## Glutaredoxin 5 (GLRX5), Sus scrofa [F1SAR5]

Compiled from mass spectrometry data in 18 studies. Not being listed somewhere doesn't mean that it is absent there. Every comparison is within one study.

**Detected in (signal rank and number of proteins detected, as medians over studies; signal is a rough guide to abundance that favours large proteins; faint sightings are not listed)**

- heart left ventricle	no. 480 of 2400 (2 studies, 260 to 690)
- heart	no. 480 of 2400 (1 study)
- left atrium	no. 840 of 5200 (1 study)
- right atrium	no. 860 of 5200 (1 study)
- right ventricle	no. 1000 of 5000 (1 study)
- heart	no. 560 of 1400 (1 study)
- left ventricle	no. 1100 of 5000 (1 study)
- granulosa cells	no. 990 of 3700 (2 studies, 600 to 1400)
- jejunum	no. 1000 of 3500 (1 study)
- stomach fundus	no. 870 of 2400 (1 study)
- liver	no. 1100 of 3700 (2 studies, 1000 to 1200)
- duodenum	no. 1300 of 3500 (1 study)
- sperm	no. 920 of 1800 (1 study)
- longissimus dorsi muscle	no. 1600 of 5100 (1 study)
- endometrium	no. 1900 of 5100 (1 study)
- cerebral cortex	no. 1900 of 4600 (1 study)
- skeletal muscle	no. 1600 of 3000 (1 study)
- stomach pylorus	no. 1700 of 3000 (1 study)
- pancreatic ductal organoids	no. 2800 of 8300 (1 study)
- ileum	no. 1900 of 3300 (1 study)
- pancreas	no. 2700 of 6000 (1 study)
- distal colon	no. 2200 of 3200 (1 study)
- caudate nucleus	no. 2900 of 5100 (1 study)
- lung	no. 3700 of 6100 (1 study)

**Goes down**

- 6 months vs 0 months old, large-body Lijiang pigs — longissimus dorsi muscle of large-body Lijiang pigs — 1.9x (n=3)
- 6 months vs 0 months old, small-body Lijiang pigs — longissimus dorsi muscle of small-body Lijiang pigs — 3x (n=3)